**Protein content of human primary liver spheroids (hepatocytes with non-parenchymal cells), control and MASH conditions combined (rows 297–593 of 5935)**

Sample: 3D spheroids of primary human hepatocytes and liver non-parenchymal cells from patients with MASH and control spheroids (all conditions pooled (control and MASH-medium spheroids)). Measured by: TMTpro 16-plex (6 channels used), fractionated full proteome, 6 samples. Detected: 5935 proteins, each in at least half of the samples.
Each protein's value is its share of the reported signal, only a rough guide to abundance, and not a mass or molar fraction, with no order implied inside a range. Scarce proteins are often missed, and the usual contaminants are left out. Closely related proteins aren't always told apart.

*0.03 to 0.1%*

| gene name | name |
| --- | --- |
| AADAC | Arylacetamide deacetylase |
| AARS1 | Alanine--tRNA ligase, cytoplasmic |
| AASS | Alpha-aminoadipic semialdehyde synthase, mitochondrial |
| ABCB1 | ATP-dependent translocase ABCB1 |
| ABCD3 | ATP-binding cassette sub-family D member 3 |
| ACAA1 | 3-ketoacyl-CoA thiolase, peroxisomal |
| ACACB | Acetyl-CoA carboxylase 2 |
| ACAD11 | Acyl-CoA dehydrogenase family member 11 |
| ACADS | Short-chain specific acyl-CoA dehydrogenase, mitochondrial |
| ACLY | ATP-citrate synthase |
| ACO1 | Cytoplasmic aconitate hydratase |
| ACOX1 | Peroxisomal acyl-coenzyme A oxidase 1 |
| ACOX2 | Peroxisomal acyl-coenzyme A oxidase 2 |
| ACSS2 | Acetyl-coenzyme A synthetase, cytoplasmic |
| ACTC1/ACTA1 | Actin, alpha cardiac muscle 1 |
| ADH1C | Alcohol dehydrogenase 1C |
| AGMAT | Guanidino acid hydrolase, mitochondrial |
| AK2 | Adenylate kinase 2, mitochondrial |
| AK4 | Adenylate kinase 4, mitochondrial |
| AKR1D1 | Aldo-keto reductase family 1 member D1 |
| ALDH18A1 | Delta-1-pyrroline-5-carboxylate synthase |
| ALDH1B1 | Aldehyde dehydrogenase X, mitochondrial |
| ALDH3A2 | Aldehyde dehydrogenase family 3 member A2 |
| ALDH7A1 | Alpha-aminoadipic semialdehyde dehydrogenase |
| ALDH8A1 | 2-aminomuconic semialdehyde dehydrogenase |
| ANXA7 | Annexin A7 |
| APOA4 | Apolipoprotein A-IV |
| APOC3 | Apolipoprotein C-III |
| APOL1 | Apolipoprotein L1 |
| APOL2 | Apolipoprotein L2 |
| ARCN1 | Coatomer subunit delta |
| ARF1/ARF3 | ADP-ribosylation factor 1 |
| ARPC2 | Actin-related protein 2/3 complex subunit 2 |
| ATAD3A | ATPase family AAA domain-containing protein 3A |
| ATIC | Bifunctional purine biosynthesis protein ATIC |
| ATL3 | Atlastin-3 |
| ATP1B1 | Sodium/potassium-transporting ATPase subunit beta-1 |
| ATP5IF1 | ATPase inhibitor, mitochondrial |
| ATP5PB | ATP synthase peripheral stalk subunit b, mitochondrial |
| ATP5PO | ATP synthase peripheral stalk subunit OSCP, mitochondrial |
| BLVRB | Flavin reductase (NADPH) |
| BZW1 | eIF5-mimic protein 2 |
| C11orf54 | Ester hydrolase C11orf54 |
| CALM3/CALM2/CALM1 | Calmodulin-3 |
| CAST | Calpastatin |
| CBR1 | Carbonyl reductase [NADPH] 1 |
| CBS | Cystathionine beta-synthase |
| CCT2 | T-complex protein 1 subunit beta |
| CCT4 | T-complex protein 1 subunit delta |
| CCT7 | T-complex protein 1 subunit eta |
| CGN | Cingulin |
| CHCHD3 | MICOS complex subunit MIC19 |
| CMBL | Carboxymethylenebutenolidase homolog |
| CNDP2 | Cytosolic non-specific dipeptidase |
| COL1A2 | Collagen alpha-2(I) chain |
| COL6A2 | Collagen alpha-2(VI) chain |
| COMT | Catechol O-methyltransferase |
| COPB1 | Coatomer subunit beta |
| COPB2 | Coatomer subunit beta' |
| COPG1 | Coatomer subunit gamma-1 |
| COX4I1 | Cytochrome c oxidase subunit 4 isoform 1, mitochondrial |
| COX5A | Cytochrome c oxidase subunit 5A, mitochondrial |
| COX6C | Cytochrome c oxidase subunit 6C |
| CPT1A | Carnitine O-palmitoyltransferase 1, liver isoform |
| CPT2 | Carnitine O-palmitoyltransferase 2, mitochondrial |
| CRYZ | Quinone oxidoreductase |
| CS | Citrate synthase, mitochondrial |
| CTNNA1 | Catenin alpha-1 |
| CTNND1 | Catenin delta-1 |
| CTSB | Cathepsin B |
| CTTN | Src substrate cortactin |
| CYP1A2 | Cytochrome P450 1A2 |
| CYP27A1 | Sterol 26-hydroxylase, mitochondrial |
| CYP2D6/CYP2D7 | Cytochrome P450 2D6 |
| CYP4F11 | Cytochrome P450 4F11 |
| CYP4F2 | Cytochrome P450 4F2 |
| DARS1 | Aspartate--tRNA ligase, cytoplasmic |
| DBT | Lipoamide acyltransferase component of branched-chain alpha-keto acid dehydrogenase complex, mitochondrial |
| DCTN1 | Dynactin subunit 1 |
| DDOST | Dolichyl-diphosphooligosaccharide--protein glycosyltransferase 48 kDa subunit |
| DDX1 | ATP-dependent RNA helicase DDX1 |
| DDX3X/DDX3Y | ATP-dependent RNA helicase DDX3X |
| DECR2 | Peroxisomal 2,4-dienoyl-CoA reductase [(3E)-enoyl-CoA-producing] |
| DHCR7 | 7-dehydrocholesterol reductase |
| DHTKD1 | 2-oxoadipate dehydrogenase complex component E1 |
| DHX9 | ATP-dependent RNA helicase A |
| DIAPH1 | Protein diaphanous homolog 1 |
| DLAT | Dihydrolipoyllysine-residue acetyltransferase component of pyruvate dehydrogenase complex, mitochondrial |
| DNAJC3 | DnaJ homolog subfamily C member 3 |
| DPYS | Dihydropyrimidinase |
| ECH1 | Delta(3,5)-Delta(2,4)-dienoyl-CoA isomerase, mitochondrial |
| ECI1 | Enoyl-CoA delta isomerase 1, mitochondrial |
| EEA1 | Early endosome antigen 1 |
| EEF1A2 | Elongation factor 1-alpha 2 |
| EEF1D | Elongation factor 1-delta |
| EIF3A | Eukaryotic translation initiation factor 3 subunit A |
| EIF3C/EIF3CL | Eukaryotic translation initiation factor 3 subunit C |
| EIF5A/EIF5A2/EIF5AL1 | Eukaryotic translation initiation factor 5A-1 |
| EMILIN1 | EMILIN-1 |
| EPHX2 | Bifunctional epoxide hydrolase 2 |
| EPPK1 | Epiplakin |
| EPRS1 | Bifunctional glutamate/proline--tRNA ligase |
| ERGIC1 | Endoplasmic reticulum-Golgi intermediate compartment protein 1 |
| ERLIN2 | Erlin-2 |
| ERP44 | Endoplasmic reticulum resident protein 44 |
| EZR | Ezrin |
| FBLN1 | Fibulin-1 |
| FDPS | Farnesyl pyrophosphate synthase |
| FKBP5 | Peptidyl-prolyl cis-trans isomerase FKBP5 |
| FMO5 | Flavin-containing monooxygenase 5 |
| GARS1 | Glycine--tRNA ligase |
| GATD3 | Glutamine amidotransferase-like class 1 domain-containing protein 3, mitochondrial |
| GBE1 | 1,4-alpha-glucan-branching enzyme |
| GDI2 | Rab GDP dissociation inhibitor beta |
| GGCX | Vitamin K-dependent gamma-carboxylase |
| GLDC | Glycine dehydrogenase (decarboxylating), mitochondrial |
| GLYAT | Glycine N-acyltransferase |
| GOLGB1 | Golgin subfamily B member 1 |
| GOT1 | Aspartate aminotransferase, cytoplasmic |
| GPD1 | Glycerol-3-phosphate dehydrogenase [NAD(+)], cytoplasmic |
| GSN | Gelsolin |
| GSR | Glutathione reductase, mitochondrial |
| GSS | Glutathione synthetase |
| HARS1 | Histidine--tRNA ligase, cytoplasmic |
| HDAC6 | Protein deacetylase HDAC6 |
| HEXB | Beta-hexosaminidase subunit beta |
| HM13 | Signal peptide peptidase |
| HMGCL | Hydroxymethylglutaryl-CoA lyase, mitochondrial |
| HNRNPA0 | Heterogeneous nuclear ribonucleoprotein A0 |
| HNRNPA3 | Heterogeneous nuclear ribonucleoprotein A3 |
| HNRNPC | Heterogeneous nuclear ribonucleoproteins C1/C2 |
| HNRNPD | Heterogeneous nuclear ribonucleoprotein D0 |
| HNRNPU | Heterogeneous nuclear ribonucleoprotein U |
| HSD11B1 | 11-beta-hydroxysteroid dehydrogenase 1 |
| HSD17B11 | Estradiol 17-beta-dehydrogenase 11 |
| HSDL2 | Hydroxysteroid dehydrogenase-like protein 2 |
| HSPA4 | Heat shock 70 kDa protein 4 |
| HTATIP2 | Protein HTATIP2 |
| HTRA1 | Serine protease HTRA1 |
| IARS2 | Isoleucine--tRNA ligase, mitochondrial |
| INHBE | Inhibin beta E chain |
| IQGAP1 | Ras GTPase-activating-like protein IQGAP1 |
| ITIH3 | Inter-alpha-trypsin inhibitor heavy chain H3 |
| ITPR2 | Inositol 1,4,5-trisphosphate-gated calcium channel ITPR2 |
| KHDRBS1 | KH domain-containing, RNA-binding, signal transduction-associated protein 1 |
| KIF5B | Kinesin-1 heavy chain |
| KRT19 | Keratin, type I cytoskeletal 19 |
| LASP1 | LIM and SH3 domain protein 1 |
| LETM1 | Mitochondrial proton/calcium exchanger protein |
| LGALS4 | Galectin-4 |
| LMAN2 | Vesicular integral-membrane protein VIP36 |
| LONP1 | Lon protease homolog, mitochondrial |
| LRRC59 | Leucine-rich repeat-containing protein 59 |
| LSS | Lanosterol synthase |
| MAVS | Mitochondrial antiviral-signaling protein |
| ME1 | NADP-dependent malic enzyme |
| MIA3 | Transport and Golgi organization protein 1 homolog |
| MT-CO2 | Cytochrome c oxidase subunit 2 |
| MTARC2 | Mitochondrial amidoxime reducing component 2 |
| MYL12A/MYL12B | Myosin regulatory light chain 12A |
| MYO18A | Unconventional myosin-XVIIIa |
| MYO1C | Unconventional myosin-Ic |
| MYO1D | Unconventional myosin-Id |
| MYO6 | Unconventional myosin-VI |
| NADK2 | NAD kinase 2, mitochondrial |
| NONO | Non-POU domain-containing octamer-binding protein |
| NPM1 | Nucleophosmin |
| NSDHL | Sterol-4-alpha-carboxylate 3-dehydrogenase, decarboxylating |
| NSF | Vesicle-fusing ATPase |
| NUCB1 | Nucleobindin-1 |
| NUCB2 | Nucleobindin-2 |
| OGDH | 2-oxoglutarate dehydrogenase complex component E1 |
| PA2G4 | Proliferation-associated protein 2G4 |
| PABPC1/PABPC3 | Polyadenylate-binding protein 1 |
| PARK7 | Parkinson disease protein 7 |
| PBLD | Phenazine biosynthesis-like domain-containing protein |
| PCBP1 | Poly(rC)-binding protein 1 |
| PCYOX1 | Prenylcysteine oxidase 1 |
| PDHA1 | Pyruvate dehydrogenase E1 component subunit alpha, somatic form, mitochondrial |
| PDHB | Pyruvate dehydrogenase E1 component subunit beta, mitochondrial |
| PDIA6 | Protein disulfide-isomerase A6 |
| PDLIM5 | PDZ and LIM domain protein 5 |
| PFN1 | Profilin-1 |
| PGAM1 | Phosphoglycerate mutase 1 |
| PGD | 6-phosphogluconate dehydrogenase, decarboxylating |
| PGM3 | Phosphoacetylglucosamine mutase |
| PHB1 | Prohibitin 1 |
| PIPOX | Peroxisomal sarcosine oxidase |
| PKLR | Pyruvate kinase PKLR |
| PLS3 | Plastin-3 |
| POLDIP2 | Polymerase delta-interacting protein 2 |
| PPA1 | Inorganic pyrophosphatase |
| PPA2 | Inorganic pyrophosphatase 2, mitochondrial |
| PPL | Periplakin |
| PPP2R1A | Serine/threonine-protein phosphatase 2A 65 kDa regulatory subunit A alpha isoform |
| PRDX5 | Peroxiredoxin-5, mitochondrial |
| PRKAR2A | cAMP-dependent protein kinase type II-alpha regulatory subunit |
| PRKCSH | Glucosidase 2 subunit beta |
| PSAT1 | Phosphoserine aminotransferase |
| PSMA1 | Proteasome subunit alpha type-1 |
| PSMA4 | Proteasome subunit alpha type-4 |
| PSMA6 | Proteasome subunit alpha type-6 |
| PSMC3 | 26S proteasome regulatory subunit 6A |
| PSMC4 | 26S proteasome regulatory subunit 6B |
| PSMC5 | 26S proteasome regulatory subunit 8 |
| PSMD1 | 26S proteasome non-ATPase regulatory subunit 1 |
| PSMD11 | 26S proteasome non-ATPase regulatory subunit 11 |
| PSMD13 | 26S proteasome non-ATPase regulatory subunit 13 |
| PSMD2 | 26S proteasome non-ATPase regulatory subunit 2 |
| PSMD3 | 26S proteasome non-ATPase regulatory subunit 3 |
| PSME1 | Proteasome activator complex subunit 1 |
| PYGB | Glycogen phosphorylase, brain form |
| RAB14 | Ras-related protein Rab-14 |
| RAB1B | Ras-related protein Rab-1B |
| RAB2A | Ras-related protein Rab-2A |
| RARS1 | Arginine--tRNA ligase, cytoplasmic |
| RBMX | RNA-binding motif protein, X chromosome |
| RDH11 | Retinol dehydrogenase 11 |
| RDX | Radixin |
| REEP6 | Receptor expression-enhancing protein 6 |
| RPL12 | Large ribosomal subunit protein uL11 |
| RPL13 | Large ribosomal subunit protein eL13 |
| RPL13A | Large ribosomal subunit protein uL13 |
| RPL15 | Large ribosomal subunit protein eL15 |
| RPL18A | Large ribosomal subunit protein eL20 |
| RPL23A | Large ribosomal subunit protein uL23 |
| RPL24 | Large ribosomal subunit protein eL24 |
| RPL26 | Large ribosomal subunit protein uL24 |
| RPL28 | Large ribosomal subunit protein eL28 |
| RPL3 | Large ribosomal subunit protein uL3 |
| RPL31 | Large ribosomal subunit protein eL31 |
| RPL35A | Large ribosomal subunit protein eL33 |
| RPL4 | Large ribosomal subunit protein uL4 |
| RPLP2 | Large ribosomal subunit protein P2 |
| RPN2 | Dolichyl-diphosphooligosaccharide--protein glycosyltransferase subunit 2 |
| RPS13 | Small ribosomal subunit protein uS15 |
| RPS19 | Small ribosomal subunit protein eS19 |
| RPS6 | Small ribosomal subunit protein eS6 |
| RTCB | RNA-splicing ligase RtcB homolog |
| RTN4 | Reticulon-4 |
| S100A11 | Protein S100-A11 |
| SARS1 | Serine--tRNA ligase, cytoplasmic |
| SCARB2 | Lysosome membrane protein 2 |
| SDHB | Succinate dehydrogenase [ubiquinone] iron-sulfur subunit, mitochondrial |
| SEC23A | Protein transport protein Sec23A |
| SEC31A | Protein transport protein Sec31A |
| SELENBP1 | Methanethiol oxidase |
| SEPTIN7 | Septin-7 |
| SEPTIN9 | Septin-9 |
| SERPINC1 | Antithrombin-III |
| SERPINH1 | Serpin H1 |
| SFPQ | Splicing factor, proline- and glutamine-rich |
| SFXN1 | Sideroflexin-1 |
| SLC25A1 | Tricarboxylate transport protein, mitochondrial |
| SLC25A10 | Mitochondrial dicarboxylate carrier |
| SLC25A11 | Mitochondrial 2-oxoglutarate/malate carrier protein |
| SLC25A20 | Mitochondrial carnitine/acylcarnitine carrier protein |
| SLC27A2 | Long-chain fatty acid transport protein 2 |
| SLC27A5 | Long-chain fatty acid transport protein 5 |
| SORBS2 | Sorbin and SH3 domain-containing protein 2 |
| SORD | Sorbitol dehydrogenase |
| SRPRA | Signal recognition particle receptor subunit alpha |
| STBD1 | Starch-binding domain-containing protein 1 |
| STIP1 | Stress-induced-phosphoprotein 1 |
| STOM | Stomatin |
| SUCLG1 | Succinate--CoA ligase [ADP/GDP-forming] subunit alpha, mitochondrial |
| SULT1A1 | Sulfotransferase 1A1 |
| SYNCRIP | Heterogeneous nuclear ribonucleoprotein Q |
| TAGLN2 | Transgelin-2 |
| TALDO1 | Transaldolase |
| TARS1 | Threonine--tRNA ligase 1, cytoplasmic |
| TLN2 | Talin-2 |
| TMED10 | Transmembrane emp24 domain-containing protein 10 |
| TMED9 | Transmembrane emp24 domain-containing protein 9 |
| TNC | Tenascin |
| TNKS1BP1 | 182 kDa tankyrase-1-binding protein |
| TOMM70 | Mitochondrial import receptor subunit TOM70 |
| TPM1 | Tropomyosin alpha-1 chain |
| TPM4 | Tropomyosin alpha-4 chain |
| TPR | Nucleoprotein TPR |
| TRAP1 | Heat shock protein 75 kDa, mitochondrial |
| TXNDC5 | Thioredoxin domain-containing protein 5 |
| TXNRD1 | Thioredoxin reductase 1, cytoplasmic |
| TYMP | Thymidine phosphorylase |
| UGGT1 | UDP-glucose:glycoprotein glucosyltransferase 1 |
| UGT1A6 | UDP-glucuronosyltransferase 1A6 |
| UGT2B10 | UDP-glucuronosyltransferase 2B10 |
| UGT2B4 | UDP-glucuronosyltransferase 2B4 |
| VAPA | Vesicle-associated membrane protein-associated protein A |
| VIL1 | Villin-1 |
| VNN1 | Pantetheinase |
| WDR1 | WD repeat-containing protein 1 |
| XRCC5 | X-ray repair cross-complementing protein 5 |
| XRCC6 | X-ray repair cross-complementing protein 6 |
| YARS1 | Tyrosine--tRNA ligase, cytoplasmic |
| YWHAG | 14-3-3 protein gamma |
| YWHAZ | 14-3-3 protein zeta/delta |